Ketohexokinase (Khk) in Rattus norvegicus

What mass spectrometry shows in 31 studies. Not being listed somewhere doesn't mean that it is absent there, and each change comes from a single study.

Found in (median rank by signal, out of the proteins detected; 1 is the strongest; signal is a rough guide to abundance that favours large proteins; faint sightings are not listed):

primary hepatocytes | #130 of 2200 (1 study)
liver | #270 of 3000 (14 studies, middle half 210 to 440)
kidney | #430 of 4000 (6 studies, 190 to 1400)
liver microtissues | #250 of 880 (1 study)
kidney tubules | #750 of 5900 (1 study)
urine | #560 of 1900 (1 study)
glomerulus | #1400 of 6200 (1 study)
spinal cord | #2400 of 4900 (3 studies, 2000 to 3900)
PC12 cells | #2600 of 3900 (1 study)
lung | #3400 of 6400 (2 studies, 1700 to 5200)
neurointermediate lobe of pituitary | #3700 of 7000 (1 study)
hippocampus | #5400 of 8500 (2 studies, 4800 to 6000)
INS-1E cells | #6200 of 10000 (1 study)

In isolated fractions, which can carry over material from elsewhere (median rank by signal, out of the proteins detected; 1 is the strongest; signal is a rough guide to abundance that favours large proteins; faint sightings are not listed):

juxtamedullary renal cortex, depleted of abundant proteins | #54 of 1500 (1 study)
outer renal cortex, depleted of abundant proteins | #69 of 1500 (1 study)
primary hepatocytes, culture medium | #68 of 720 (1 study)
liver, microsomes | #300 of 5400 (1 study)

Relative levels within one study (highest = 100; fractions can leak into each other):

liver 100, kidney 69, lung 8
kidney 100
fractions of INS-1E cells: cytoplasm 100, whole 31

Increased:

liver of rats; ZSF1 obese HFpEF vs WKY control: 1.7x (n=5)

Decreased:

colonic epithelial cells isolated from male Wistar Munich rats; bile acid diet (1% w/w, 10 days) vs control diet: 1.5x (n=5)

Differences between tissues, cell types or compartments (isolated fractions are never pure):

Rattus norvegicus INS-1E cells; cytoplasm vs total lysate: 2.3x higher (n=3)
Rattus norvegicus; kidney vs lung: 10x higher (n=8, technical repeats)
Rattus norvegicus; liver vs brain: 37x higher (n=8, technical repeats)
Rattus norvegicus; lung vs kidney: quantified only in kidney (n=4)
Rattus norvegicus; testis vs liver, both fresh frozen: 27x lower (n=4)
Rattus norvegicus; testis vs liver: 12x lower (n=3)